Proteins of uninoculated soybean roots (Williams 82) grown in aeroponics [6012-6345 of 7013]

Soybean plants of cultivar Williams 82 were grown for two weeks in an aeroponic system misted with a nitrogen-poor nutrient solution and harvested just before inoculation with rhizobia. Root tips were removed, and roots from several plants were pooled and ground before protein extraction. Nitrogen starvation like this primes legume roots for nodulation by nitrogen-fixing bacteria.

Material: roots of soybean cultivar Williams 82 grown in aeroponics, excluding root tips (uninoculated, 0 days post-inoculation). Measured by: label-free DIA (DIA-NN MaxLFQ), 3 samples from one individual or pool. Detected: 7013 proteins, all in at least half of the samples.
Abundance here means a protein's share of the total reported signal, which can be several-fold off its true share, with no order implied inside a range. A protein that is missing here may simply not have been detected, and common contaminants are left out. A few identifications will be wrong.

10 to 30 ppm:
  A0A0R0E4V4, Uncharacterized protein
  A0A0R0EAG2, Tetratricopeptide repeat protein 5 OB fold domain-containing protein
  A0A0R0F029, Alpha-carbonic anhydrase domain-containing protein
  A0A0R0FEV9, ADP-ribosylation factor GTPase-activating protein AGD3
  A0A0R0FHX9, THO complex subunit 5B
  A0A0R0FS04, PPPDE domain-containing protein
  A0A0R0FWC3, Uncharacterized protein
  A0A0R0FXU3, Cytochrome P450
  A0A0R0FYA0, Protein kinase domain-containing protein
  A0A0R0GCC1, Calmodulin-binding protein
  A0A0R0GDE6, YbaK/aminoacyl-tRNA synthetase-associated domain-containing protein
  A0A0R0GDI7, Uncharacterized protein
  A0A0R0GGA5, Ubiquitin-like domain-containing protein
  A0A0R0GU71, C2 domain-containing protein
  A0A0R0H030, C3H1-type domain-containing protein
  A0A0R0H3J8, MAR-binding filament-like protein 1-1
  A0A0R0H501, RNA helicase
  A0A0R0HAK3, Exoribonuclease phosphorolytic domain-containing protein
  A0A0R0HCC6, Peptidase A1 domain-containing protein
  A0A0R0HES3, Pre-mRNA-processing protein 40C
  A0A0R0HJ32, MAR-binding filament-like protein 1-1
  A0A0R0HL80, Transcription factor TGA4
  A0A0R0HQM5, Protein root UVB sensitive 1, chloroplastic
  A0A0R0HSE0, BZIP domain-containing protein
  A0A0R0HSS6, C2 domain-containing protein
  A0A0R0HTY4, MSP domain-containing protein
  A0A0R0HW85, DNA binding protein
  A0A0R0I1M8, C2H2-type domain-containing protein
  A0A0R0I494, Golgi to ER traffic protein 4 homolog
  A0A0R0I9T4, C2 domain-containing protein
  A0A0R0ICA1, beta-fructofuranosidase
  A0A0R0IHT7, FYVE-type domain-containing protein
  A0A0R0II35, NmrA-like domain-containing protein
  A0A0R0II77, Uncharacterized protein
  A0A0R0IK21, C2H2-type domain-containing protein
  A0A0R0ILN4, MICOS complex subunit MIC60
  A0A0R0IQR6, GBF-interacting protein 1 N-terminal domain-containing protein
  A0A0R0IRN2, Protein kinase domain-containing protein
  A0A0R0IZU7, DUF674 family protein
  A0A0R0J3F4, DNA-directed RNA polymerase subunit beta
  A0A0R0J5X9, C2 domain-containing protein
  A0A0R0J6J1, Post-GPI attachment to proteins factor 3
  A0A0R0JAR5, THH1/TOM1/TOM3 domain-containing protein
  A0A0R0JI21, SAP30-binding protein
  A0A0R0JJ08, Flotillin-like
  A0A0R0JK18, Transcription factor CBF/NF-Y/archaeal histone domain-containing protein
  A0A0R0JXN0, RNA cytidine acetyltransferase
  A0A0R0K0Z7, Protein kinase domain-containing protein
  A0A0R0K908, HMG box domain-containing protein
  A0A0R0KDG3, LisH domain-containing protein
  A0A0R0KDR3, DEP domain-containing protein
  A0A0R0KEE8, Disease resistance RPP13-like protein 1
  A0A0R0KIU3, Cytoplasmic tRNA 2-thiolation protein 2
  A0A0R0KNJ7, U1-type domain-containing protein
  A0A0R0KPW5, NAD-dependent epimerase/dehydratase domain-containing protein
  A0A0R0KWF4, ACT domain-containing protein ACR
  A0A0R0L845, Uncharacterized protein
  A0A0R0L8Q3, Uncharacterized protein
  A0A0R4J443, Beta-amylase
  A0A368UG74, CP-type G domain-containing protein
  A0A368UHE8, Kinesin-like protein
  C6SW75, EF-hand domain-containing protein
  C6SXF6, Defective in cullin neddylation protein
  C6SYA3, Vacuolar protein sorting-associated protein 29
  C6T8U3, CCR4-NOT transcription complex subunit 11
  C6TAH6, Uncharacterized protein
  C6TGY6, DUF760 domain-containing protein
  C6TI64, Small ribosomal subunit protein eS1
  CHS13, chalcone synthase [I1N828]
  CHS2/CHS1, Chalcone synthase 2 [P17957]
  CRK23, Cysteine-rich receptor-like protein kinase 29 [K7LLE2]
  CYP94D24, Cytochrome P450 [I1JN08]
  DGD2, Digalactosyldiacylglycerol synthase 2, chloroplastic [Q6DW75]
  F8SMC5, cyclin-dependent kinase
  G9I8U0, Inositol methyltransferase
  GLYMA_01G012200, Fungal lipase-like domain-containing protein [A0A0R0LBK7]
  GLYMA_01G012300, MIP18 family-like domain-containing protein [I1J4N8]
  GLYMA_01G028900, ATP citrate synthase [I1J574]
  GLYMA_01G151600, Pectin acetylesterase [A0A0R0IHH2]
  GLYMA_01G170300, Thioredoxin domain-containing protein [I1J8Q1]
  GLYMA_02G136000, Fe2OG dioxygenase domain-containing protein [A0A0R4J2N9]
  GLYMA_02G234100, Biogenesis of lysosome-related organelles complex 1 subunit 1 [I1JHK3]
  GLYMA_02G299100, serine O-acetyltransferase [I1JJI6]
  GLYMA_03G047000, Disease resistance RPP13-like protein 1 [A0A0R0KET2]
  GLYMA_03G070400, TOG domain-containing protein [I1JM15]
  GLYMA_03G187500, Glycosyltransferase [I1JPT2]
  GLYMA_04G100400, Uncharacterized protein [K7KJ93]
  GLYMA_05G007100, Carbonic anhydrase [I1K1G3]
  GLYMA_05G104600, non-specific serine/threonine protein kinase [A0A368UI44]
  GLYMA_06G046000, Calcium-transporting ATPase [I1K861]
  GLYMA_06G147600, non-specific serine/threonine protein kinase [I1KBD1]
  GLYMA_06G188000, 5-formyltetrahydrofolate cyclo-ligase [I1KCM4]
  GLYMA_06G221700, Peroxidase [A0A0R0JWJ9]
  GLYMA_06G315000, Uncharacterized protein [I1KFN6]
  GLYMA_07G089800, Cytochrome P450 CYP736A12 [I1KIV1]
  GLYMA_07G151700, SAC domain-containing protein [A0A0R0J9Y6]
  GLYMA_08G060500, Receptor-like serine/threonine-protein kinase [A0A0R0INR7]
  GLYMA_08G235300, Alpha-amylase/subtilisin inhibitor [I1KW53]
  GLYMA_08G235400, Alpha-amylase/subtilisin inhibitor [I1KW54]
  GLYMA_09G169400, Transmembrane 9 superfamily member [I1L3Z7]
  GLYMA_09G208500, BZIP domain-containing protein [I1L516]
  GLYMA_10G071500, AB hydrolase-1 domain-containing protein [I1L9C6]
  GLYMA_10G095500, 1-acylglycerol-3-phosphate O-acyltransferase [I1L9X2]
  GLYMA_10G224000, Glycosyltransferase family 28 N-terminal domain-containing protein [A0A368UIV4]
  GLYMA_10G289800, Elongator complex protein 1 [I1LFC4]
  GLYMA_10G298200, Peptidyl-prolyl cis-trans isomerase [I1LFL7]
  GLYMA_11G015900, THUMP domain-containing protein [I1LG63]
  GLYMA_11G078100, VWFA domain-containing protein [I1LI24]
  GLYMA_12G055500, Leucine-rich repeat-containing N-terminal plant-type domain-containing protein [A0A0R0HBA5]
  GLYMA_12G077500, Protein kinase domain-containing protein [I1LR55]
  GLYMA_12G113300, 1,3-beta-glucan synthase [A0A368UHD0]
  GLYMA_13G070100, Uncharacterized protein [I1LWE3]
  GLYMA_13G270300, ALOG domain-containing protein [I1M309]
  GLYMA_14G030400, 4-hydroxyphenylpyruvate dioxygenase [I1M6Z4]
  GLYMA_14G058700, Fe2OG dioxygenase domain-containing protein [I1M7S9]
  GLYMA_14G075800, GYF domain-containing protein [K7M5G4]
  GLYMA_14G162300, glutamate synthase (NADH) [I1MAK3]
  GLYMA_14G200200, WRKY domain-containing protein [I1MBH2]
  GLYMA_15G104200, Uncharacterized protein [I1MFE4]
  GLYMA_16G023100, pyridoxal 5'-phosphate synthase [A0A0R0FKB1]
  GLYMA_17G123600, Transcription factor CBF/NF-Y/archaeal histone domain-containing protein [I1MUI1]
  GLYMA_17G234700, LIM zinc-binding domain-containing protein [I1MXH4]
  GLYMA_17G242000, Protein kinase domain-containing protein [A0A0R0FHW6]
  GLYMA_18G017600, ABC transporter D family member 1 [I1MYS8]
  GLYMA_18G250100, Subtilisin-like protease [A0A368UGN4]
  GLYMA_19G218400, NIF system FeS cluster assembly NifU C-terminal domain-containing protein [I1NBE8]
  GLYMA_19G237300, Uncharacterized protein [A0A0R0ES86]
  GLYMA_19G261500, Calcineurin-like phosphoesterase domain-containing protein [K7N0G2]
  GSTU16, glutathione transferase [Q9FQD8]
  I1JGE6, Calcineurin-like phosphoesterase domain-containing protein
  I1JRL0, 5'-3' exoribonuclease
  I1JTV8, Ferrochelatase
  I1K2X5, ATP-dependent DNA helicase 2 subunit KU80
  I1K3M3, Histone-binding protein RBBP4 N-terminal domain-containing protein
  I1K4R8, Ras-related protein Rab7
  I1K9G2, Malic enzyme
  I1KGR3, Shikimate O-hydroxycinnamoyltransferase
  I1KKE6, LIMR family protein
  I1KN70, AB hydrolase-1 domain-containing protein
  I1KVN9, protein-serine/threonine phosphatase
  I1KZF7, Transmembrane protein
  I1LK43, UDP-glucuronate decarboxylase
  I1LM96, 60S ribosomal export protein NMD3
  I1LN65, NTF2 domain-containing protein
  I1LQV3, Uncharacterized protein
  I1LSW2, Uncharacterized protein
  I1M0R4, Hydroxyproline O-arabinosyltransferase 3
  I1M7D3, Protein kinase domain-containing protein
  I1MXX3, Uncharacterized protein
  K7KG94, Cullin family profile domain-containing protein
  K7LB21, SUI1 domain-containing protein
  K7MH19, RRM domain-containing protein
  LOC100305453, Dhs1 [C6ZS19]
  LOC100306094, Uncharacterized protein [C6SXY6]
  LOC100306208, Golgi apparatus membrane protein TVP15 [I1KQY5]
  LOC100306306, Uncharacterized protein [C6SYV1]
  LOC100306337, Phytocyanin domain-containing protein [C6SYZ1]
  LOC100306376, Nucleolar protein 10 [A0A0R4J2W3]
  LOC100306642, t-SNARE coiled-coil homology domain-containing protein [C6T099]
  LOC100499840, Uncharacterized protein [C6SX98]
  LOC100499986, DUF1068 domain-containing protein [I1KFG1]
  LOC100500122, Reticulon-like protein [I1JJ04]
  LOC100775460, SAM domain-containing protein [I1JYE9]
  LOC100775553, Nicotianamine synthase [I1KU88]
  LOC100775699, Protein kinase domain-containing protein [I1MA99]
  LOC100776326, GB1/RHD3-type G domain-containing protein [A0A0R0L6C9]
  LOC100776968, N-acetyltransferase domain-containing protein [I1MCL4]
  LOC100777129, Eukaryotic translation initiation factor 4C [I1KI08]
  LOC100777438, Bacterial surface antigen (D15) domain-containing protein [I1JT12]
  LOC100778380, 1,3-beta-glucan synthase [K7ME49]
  LOC100778644, Uncharacterized protein [I1NA14]
  LOC100778886, ALOG domain-containing protein [I1M1T9]
  LOC100778953, Fe2OG dioxygenase domain-containing protein [I1L3C2]
  LOC100779455, Receptor-like serine/threonine-protein kinase [I1KZ77]
  LOC100780190, FACT complex subunit SSRP1 [I1J7R6]
  LOC100780234, Arginyl-tRNA--protein transferase [I1MZ35]
  LOC100780706, Uncharacterized protein [I1KUB2]
  LOC100781018, PCI domain-containing protein [I1LVJ3]
  LOC100781535, PPM-type phosphatase domain-containing protein [I1K2K9]
  LOC100782006, Importin N-terminal domain-containing protein [I1MRW2]
  LOC100782695, N6-adenosine-methyltransferase MT-A70-like [I1MKT1]
  LOC100782875, Transcription factor 25 [K7MEM7]
  LOC100783035, Peptidase S1 domain-containing protein [I1MJ67]
  LOC100783059, Fe2OG dioxygenase domain-containing protein [I1J892]
  LOC100783150, Alpha-L-arabinofuranosidase B arabinose-binding domain-containing protein [A0A0R0H1W3]
  LOC100783255, Glycosyltransferase [I1MRA9]
  LOC100783362, RRM domain-containing protein [I1M4U5]
  LOC100783674, Charged multivesicular body protein 7 [K7MZN4]
  LOC100784341, WPP domain-interacting tail-anchored protein 2 [K7K7Y5]
  LOC100784459, aminocyclopropanecarboxylate oxidase [I1KNH9]
  LOC100784514, BEACH domain-containing protein [I1JF68]
  LOC100784680, Large ribosomal subunit protein uL4m [I1KZW0]
  LOC100784916, Transcription elongation factor SPT5 [I1JYX6]
  LOC100785345, non-specific serine/threonine protein kinase [I1MCX0]
  LOC100785421, Mitochondrial import inner membrane translocase subunit [I1JM38]
  LOC100786116, SWIM-type domain-containing protein [K7LJS6]
  LOC100786120, Splicing factor 3A subunit 1 [K7LLK0]
  LOC100786534, Peptidase S59 domain-containing protein [I1M2V0]
  LOC100787635, Methyltransferase [I1MAU6]
  LOC100787940, Carboxypeptidase [I1LRA7]
  LOC100788208, C3H1-type domain-containing protein [I1J6A5]
  LOC100788219, J domain-containing protein [I1MUF2]
  LOC100788237, Pre-mRNA-splicing factor 38 [I1JHT5]
  LOC100788343, Cytochrome P450 86A1 [I1MB99]
  LOC100788591, Anaphase-promoting complex subunit 4-like WD40 domain-containing protein [I1LDJ8]
  LOC100789049, Cytochrome P450 monooxygenase [I1KIM7]
  LOC100789053, pyruvate decarboxylase [A0A0R4J3M4]
  LOC100789360, Beta-glucosidase [A0A0R4J610]
  LOC100789491, Spermidine hydroxycinnamoyl transferase [I1N0U7]
  LOC100789814, AAA+ ATPase domain-containing protein [K7MKA9]
  LOC100790238, SWI/SNF complex subunit SWI3A [I1JYZ3]
  LOC100790623, NADP-dependent oxidoreductase domain-containing protein [I1M4E6]
  LOC100790680, MI domain-containing protein [K7K2V9]
  LOC100791370, VWFA domain-containing protein [I1MN40]
  LOC100791454, Leo1-like protein [I1JWP9]
  LOC100791490, glutamate formimidoyltransferase [K7M2R7]
  LOC100791516, B-like cyclin [I1MJ97]
  LOC100791830, isoleucine--tRNA ligase [I1LPC3]
  LOC100792222, Uncharacterized protein [I1MAV9]
  LOC100792363, Uncharacterized protein [K7KQW8]
  LOC100792409, Replication protein A subunit [I1MHC1]
  LOC100792796, SNARE-interacting protein KEULE [I1MUU9]
  LOC100792909, MSP domain-containing protein [I1M3E4]
  LOC100793100, Pentacotripeptide-repeat region of PRORP domain-containing protein [I1MFG1]
  LOC100793111, Methyltransferase type 11 domain-containing protein [A0A0R0IQZ2]
  LOC100793426, 1-(5-phosphoribosyl)-5-[(5-phosphoribosylamino)methylideneamino] imidazole-4-carboxamide isomerase, chloroplastic [K7LZZ8]
  LOC100793554, Bicarbonate transporter-like transmembrane domain-containing protein [K7KKY0]
  LOC100793831, AMP deaminase [I1KXP5]
  LOC100793949, Mediator of RNA polymerase II transcription subunit 16 [I1M0C3]
  LOC100794090, Exocyst complex component SEC5 [A0A0R0ENW1]
  LOC100794315, Uncharacterized protein [I1M0Z1]
  LOC100794373, Inositol-tetrakisphosphate 1-kinase [I1L4Y5]
  LOC100794688, BRCA1-associated protein [I1MCC9]
  LOC100795346, AB hydrolase-1 domain-containing protein [I1K2L6]
  LOC100796491, EF-hand domain-containing protein [I1JHX0]
  LOC100796618, non-specific serine/threonine protein kinase [A0A0R0J294]
  LOC100797260, THUMP domain-containing protein [I1NFA6]
  LOC100797636, Arogenate dehydratase [I1LTS0]
  LOC100797913, Uncharacterized protein [I1L164]
  LOC100798151, Methionine aminopeptidase 2 [K7MVR5]
  LOC100798748, DUF7894 domain-containing protein [I1MHU8]
  LOC100798825, Pentacotripeptide-repeat region of PRORP domain-containing protein [K7MV52]
  LOC100799005, TCP domain-containing protein [I1LF87]
  LOC100799041, Myb-like domain-containing protein [I1NH22]
  LOC100800411, Uncharacterized protein [K7MPC2]
  LOC100800535, Transmembrane 9 superfamily member [I1KUN9]
  LOC100800649, DNA replication licensing factor MCM5 [I1LZM7]
  LOC100800714, BEACH-type PH domain-containing protein [A0A0R0IDV4]
  LOC100800792, Peptidyl-prolyl cis-trans isomerase [C6TKN5]
  LOC100801108, Serine/threonine-protein phosphatase [I1JFV1]
  LOC100801229, Pinin/SDK/MemA protein domain-containing protein [I1MDR5]
  LOC100801960, DM2 domain-containing protein [I1KYE8]
  LOC100802084, Transmembrane 9 superfamily member [I1LZN1]
  LOC100802844, CTLH domain-containing protein [I1KXX0]
  LOC100802892, Hs1pro-1 C-terminal domain-containing protein [I1MZ42]
  LOC100803308, Aminoacyl-transfer RNA synthetases class-II family profile domain-containing protein [I1K5N2]
  LOC100804180, Protein kinase domain-containing protein [K7KPS2]
  LOC100804775, Starch synthase, chloroplastic/amyloplastic [K7L5I8]
  LOC100804988, Cationic amino acid transporter C-terminal domain-containing protein [I1L617]
  LOC100805028, Carboxypeptidase [I1LA88]
  LOC100805336, Mediator complex subunit 15 KIX domain-containing protein [K7L7Z4]
  LOC100805606, Photosystem II stability/assembly factor [I1LPJ4]
  LOC100805660, E3 ubiquitin-protein ligase [I1KJZ0]
  LOC100805932, Histone-lysine N-methyltransferase, H3 lysine-9 specific SUVH1 [K7KEJ7]
  LOC100806345, AP-3 complex subunit beta [K7M5C1]
  LOC100806475, mannosyl-glycoprotein endo-beta-N-acetylglucosaminidase [I1LMU4]
  LOC100807606, GBF-interacting protein 1 N-terminal domain-containing protein [I1KH95]
  LOC100808020, Protein RETICULATA-RELATED 4, chloroplastic [I1L5L0]
  LOC100808084, RRM domain-containing protein [K7LN75]
  LOC100808375, mannose-1-phosphate guanylyltransferase [I1JI22]
  LOC100808568, N-acetyl-D-glucosamine kinase [I1JIZ2]
  LOC100810046, Uncharacterized protein [I1JU38]
  LOC100810831, Major facilitator superfamily (MFS) profile domain-containing protein [A0A0R0LF34]
  LOC100810927, Lon protease homolog, mitochondrial [I1NEZ7]
  LOC100810931, AIG1-type G domain-containing protein [K7LST1]
  LOC100811292, DNA-directed RNA polymerase subunit [I1LK95]
  LOC100811294, Peptidase A1 domain-containing protein [I1JXW6]
  LOC100812074, NAD(P)-binding domain-containing protein [C6TJN4]
  LOC100812214, Uncharacterized protein [I1LYW5]
  LOC100812324, RRM domain-containing protein [K7MR64]
  LOC100813217, Strictosidine synthase conserved region domain-containing protein [I1JCB3]
  LOC100813817, Uncharacterized protein [I1K1B0]
  LOC100814368, Pectate lyase [K7LZJ1]
  LOC100814613, AT-hook motif nuclear-localized protein [I1L656]
  LOC100814640, Eukaryotic translation initiation factor 5B [I1LDH2]
  LOC100814866, Tubulin-specific chaperone D C-terminal domain-containing protein [I1NFD2]
  LOC100814964, Peroxidase [I1MSF0]
  LOC100815640, Cytochrome P450 [A0A0R0IRW1]
  LOC100815670, GTP-binding protein SAR1A [C6T7H0]
  LOC100815749, Multiple inositol polyphosphate phosphatase 1 [I1K1W1]
  LOC100815857, Pentacotripeptide-repeat region of PRORP domain-containing protein [I1MTC3]
  LOC100816035, non-specific serine/threonine protein kinase [I1MTC9]
  LOC100816554, SH3 domain-containing protein [I1J846]
  LOC100816616, NAD-dependent epimerase/dehydratase domain-containing protein [I1N8V4]
  LOC100816683, Protein kinase domain-containing protein [K7L1U2]
  LOC100817075, AP-1 complex subunit gamma [I1KXI7]
  LOC100817523, CP-type G domain-containing protein [I1LRL9]
  LOC100818340, HotDog ACOT-type domain-containing protein [I1JF18]
  LOC100818615, ABC transporter B family member 25 [K7KMD1]
  LOC100818985, Trans-cinnamate 4-monooxygenase [I1MBL5]
  LOC100819339, Srp40 C-terminal domain-containing protein [I1LVL0]
  LOC100819369, RuBisCO large subunit-binding protein subunit beta, chloroplastic [I1MJ28]
  LOC100819716, glucan endo-1,3-beta-D-glucosidase [I1M6N3]
  LOC100819768, Phosphomannomutase [C6T8C4]
  LOC100820399, Tetraspanin-3 [A0A0R4J535]
  LOC100820410, Peroxidase [A0A0R4J539]
  LOC100820600, Small ribosomal subunit protein uS15c [I1KGW6]
  LOC102659420, 7-dehydrocholesterol reductase [C6TIU6]
  LOC102665546, galactinol--sucrose galactosyltransferase [I1LZQ9]
  LOC102666741, Bet v I/Major latex protein domain-containing protein [I1MJP3]
  LOC102669459, Gnk2-homologous domain-containing protein [K7N3E0]
  LOC106794125, AAA+ ATPase domain-containing protein [I1L7W4]
  MYB93, MYB transcription factor MYB93 [Q0PJJ8]
  Q42806, Pyruvate kinase, cytosolic isozyme
  Q6PP98, Protein-serine/threonine kinase
  SC-04, Thiamine thiazole synthase, chloroplastic [I1LSM4]
  SEOm, Sieve element occlusion m [E2FKI5]
  SRC1, Protein SRC1 [O04132]
  TFIIB1, Transcription initiation factor IIB [P48513]

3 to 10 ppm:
  A0A0R0L4U4, MHD1 domain-containing protein
  C6TIR0, PABS domain-containing protein
  GLYMA_04G173100, DUF4005 domain-containing protein [I1JWY1]
  GLYMA_06G312300, ABC-type xenobiotic transporter [A0A368UI70]
  GLYMA_09G186200, Cytochrome P450 CYP736A12-like [A0A0R0IG49]
  GLYMA_19G245700, Serine/threonine-protein kinase BSK1-like TPR repeats domain-containing protein [A0A0R0ESU5]
  I1JRG9, Major facilitator superfamily (MFS) profile domain-containing protein
  K7LKG7, DUF668 domain-containing protein
  LOC100305599, Ras-related protein RABA1f [C6SVT8]
  LOC100783085, Uncharacterized protein [I1MUT7]
  LOC100789746, RING-type E3 ubiquitin transferase [I1K7B6]
  LOC100793970, CG-1 domain-containing protein [K7L3K8]
  LOC100798931, Uncharacterized protein [I1MD91]
  LOC100805970, PRKR-interacting protein 1 [C6TL91]
  PAL1, Phenylalanine ammonia-lyase 1 [P27991]